LRRC15 – Leucine-rich repeat-containing protein 15, Homo sapiens

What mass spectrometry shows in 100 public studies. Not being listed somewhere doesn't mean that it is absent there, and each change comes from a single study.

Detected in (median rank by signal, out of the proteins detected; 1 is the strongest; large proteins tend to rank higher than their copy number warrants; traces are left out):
- hair shaft — #47 of 440 (3 studies, 35 to 66)
- head and neck squamous cell carcinoma tumor — #330 of 9200 (1 study)
- dermal fibroblasts — #770 of 5700 (9 studies, middle half 680 to 1300)
- HPNE cells — #760 of 4900 (1 study)
- skin fibroblasts — #740 of 4500 (6 studies, 440 to 3200)
- NCH82 cells — #600 of 2600 (1 study)
- bone marrow — #520 of 1900 (1 study)
- SaOS-2 cells — #950 of 5400 (2 studies, 220 to 1700)
- meibomian gland carcinoma cells — #1000 of 3800 (1 study)
- outer annulus fibrosus — #710 of 1500 (1 study)
- fibroblasts — #1300 of 4700 (3 studies, 610 to 5000)
- urine — #970 of 2200 (5 studies, 880 to 1600)
- IMR-90 cells — #2000 of 7500 (1 study)
- foreskin fibroblasts — #2000 of 7200 (1 study)
- astrocytes — #1900 of 5600 (1 study)
- decidua — #1100 of 1900 (1 study)
- Tig120 fibroblasts — #1500 of 3500 (1 study)
- breast tumor — #1700 of 3900 (4 studies, 1300 to 2400)
- HFF-1 cells — #2000 of 5400 (3 studies, 1900 to 4700)
- colon organoids — #2400 of 7500 (1 study)
- adipose-derived stem cells — #1600 of 3100 (1 study)
- mesangial cells — #2400 of 6800 (1 study)
- skin — #1600 of 2900 (3 studies, 220 to 3700)
- oral squamous cell carcinoma — #2000 of 4600 (1 study)
- H4 cells — #2200 of 5100 (1 study)
- U-87 MG cells — #2800 of 7900 (2 studies, 2500 to 3000)
- muscle-tendon tissue — #1800 of 3000 (1 study)
- thyroid gland — #2100 of 4000 (1 study)
- bone marrow mesenchymal stem cells — #2200 of 4000 (1 study)
- glioblastoma cells — #2900 of 6700 (2 studies, 1100 to 4600)
- sonicate fluid — #1900 of 2700 (1 study)
- HFF-1 cells (Homo sapiens with Monkeypox virus) — #2000 of 3000 (1 study)
- breast — #2900 of 5900 (1 study)
- pancreatic tumor — #3500 of 8200 (2 studies, 2400 to 4500)
- SK-MEL-147 cells — #3600 of 8000 (1 study)
- astrocytes (Homo sapiens with Severe acute respiratory syndrome coronavirus 2) — #3000 of 5600 (1 study)
- HFF-1 cells (Homo sapiens with Human betaherpesvirus 5) — #2900 of 5100 (1 study)
- astrocytes (Homo sapiens with Human immunodeficiency virus 1 with Severe acute respiratory syndrome coronavirus 2) — #3100 of 5600 (1 study)
- U2OS cells — #4100 of 8700 (1 study)
- 1BR3-hTERT cells — #3900 of 7400 (1 study)
- melanoma — #3600 of 6100 (2 studies, 3100 to 4200)
- ovarian tumor — #4100 of 7300 (1 study)
- Merkel cell carcinoma xenograft tumor (Homo sapiens with Mus musculus) — #5000 of 11000 (1 study)
- embryoid bodies — #4900 of 9000 (1 study)
- LS1034 cells — #4700 of 7900 (1 study)
- embryonic stem cells — #5200 of 9000 (1 study)
- synovial membrane — #4600 of 7000 (1 study)
- fibroblasts (Homo sapiens with Murine respirovirus) — #4900 of 7300 (1 study)
- 1321N1 cells — #6400 of 11000 (1 study)
- lung — #6400 of 9800 (2 studies, 5800 to 7100)
- HEK293 cells — #7000 of 11000 (1 study)

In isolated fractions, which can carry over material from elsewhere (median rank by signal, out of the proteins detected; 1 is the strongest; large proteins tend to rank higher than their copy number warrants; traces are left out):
- HFFF-TERT fibroblasts, cell surface — #74 of 1900 (2 studies, 63 to 85)
- HF-TERT fibroblasts, cell surface (Homo sapiens with human cytomegalovirus) — #160 of 1700 (1 study)
- fibroblasts, mitochondria — #260 of 2300 (1 study)
- RS4;11 cells, cell surface — #600 of 2600 (1 study)
- IMR-90 cells, soluble fraction — #1300 of 7100 (1 study)
- foreskin fibroblasts, cytoplasm — #1700 of 5900 (1 study)

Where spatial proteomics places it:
- plasma membrane — U2OS cells, SGBS preadipocytes
- cytoplasm (UniProt gives cell membrane) — MRC-5 cells

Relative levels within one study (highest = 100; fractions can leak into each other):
- thyroid cancer cells 100, central nervous system cancer cell lines 89, pleura cancer cell lines 14, soft tissue cancer cell lines 10, down to biliary tract cancer cell lines 3
- foreskin fibroblasts 100, induced pluripotent stem cells 9, embryoid bodies 8
- foreskin fibroblasts 100, embryoid bodies 19, embryonic stem cells 17
- foreskin fibroblasts 100, embryoid bodies 25, embryonic stem cells 20
- RS4;11 cells cell surface 100, SEM cells cell surface 13
- COG-LL-402h cells 100, Kasumi-2 cells 89, MHH-CALL-3 cells 74, RCH-ACV cells 50, down to CCRF-SB cells 6
- SK-MEL-147 cells 100, SK-MEL-2 cells 26, LPS141 cells 17

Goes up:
- human ASC/TERT1 adipose-derived mesenchymal stem cells carrying a control shRNA vector; osteogenic induction for 14 days vs growth medium (day 0), control shRNA cells: quantified only in shCtrl day 14 (n=3)
- surgically resected breast tissue from patients with triple-negative breast cancer; triple-negative breast tumor vs matched adjacent non-tumor tissue: 16× (n=9)
- human LX2 hepatic stellate cells; TGFb vs serum-free medium alone: 1.8× (n=3)
- human LX-2 hepatic stellate cell line lysates; TGF-β1 vs untreated: 3.5× (n=6)
- conditioned medium of human LX-2 hepatic stellate cell line; TGF-β1 vs untreated: 2.9× (n=4)
- full-thickness skin biopsies from leg wounds of healthy older adults; 2 days after wounding vs 1 day after wounding: 1.5× (n=14)
- full-thickness skin biopsies from leg wounds of healthy older adults; 7 days after wounding vs 1 day after wounding: 1.5× (n=14)
- urine of adult people; CKD stage 5 vs healthy controls: 3.2× (n=6)

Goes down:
- human HFF-1 foreskin fibroblasts; HCMV infection (72 h) vs mock, in wild-type cells: 2.4× (n=4)
- human HFF-1 foreskin fibroblasts; HCMV infection (72 h) vs mock, in ZAP knockout cells: 3.9× (n=4)
- human HFFF-TERT fibroblasts, cell-surface glycoprotein enrichment; vaccinia virus infection (18 h) vs mock: 1.9× (n=2)
- proliferative early-passage human IMR90 lung fibroblasts; Inflachromene (5 days) vs untreated: 2.2× (n=3)
- proliferative early-passage human IMR90 lung fibroblasts; serum starvation (0.01% FBS, 1 day) vs complete medium: 2.3× (n=3)
- proliferative early-passage human IMR90 lung fibroblasts; hydrogen peroxide (2 h, lysed 24 h later) vs untreated: 1.6× (n=3)
- human induced pluripotent stem cells 201B7 vs human dermal fibroblasts HDF1388 in culture; iPSC 201B7 vs parental dermal fibroblasts: quantified only in Fibroblasts (n=3)
- human SK-MEL-2 melanoma cells; CDS2 knockout vs control sgRNA: 1.6× (n=4)
- trophoblast organoids derived from human trophoblast stem cells; BAP1 overexpression vs control: 3× (n=3)

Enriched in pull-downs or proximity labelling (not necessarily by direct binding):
- surface-biotinylated proteins from human NCH82 glioblastoma cells; biotin-labelled surface pull-down vs no-biotin control: quantified only in NCH82 biotin (n=3)
- streptavidin pull-downs from human U87MG glioma cells; surface-biotinylated capture vs control capture, normoxia: 16× (n=3)
- streptavidin pull-downs from human U87MG glioma cells; surface-biotinylated capture vs control capture, hypoxia: 9.7× (n=3)
- streptavidin pull-downs from human U87MG glioma cells; endocytosed biotinylated capture vs control capture, normoxia: 13× (n=3)
- streptavidin pull-downs from human U87MG glioma cells; endocytosed biotinylated capture vs control capture, hypoxia: 17× (n=3)

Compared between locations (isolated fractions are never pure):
- Homo sapiens; cultured fibroblasts vs cultured keratinocytes: quantified only in fibroblasts (n=5)
- Homo sapiens; fibroblasts vs iPSCs: 11× higher (n=3)
- Homo sapiens; foreskin fibroblasts vs H9 embryonic stem cells: 5.9× higher (n=3)
- Homo sapiens; foreskin fibroblasts vs HS980 embryonic stem cells: 4.9× higher (n=3)
- Homo sapiens foreskin fibroblasts; nuclear vs cytoplasmic fraction, mock-infected: 3.4× lower (n=3)
- Homo sapiens; stroma vs tumor epithelium: 4.1× higher (n=15)
- Homo sapiens cell surface; RS4;11 B-ALL cells vs EBV B lymphoblastoid cells: quantified only in RS4;11 (n=3)
- Homo sapiens; subacromial bursa vs supraspinatus tendon: 2.8× lower (n=7)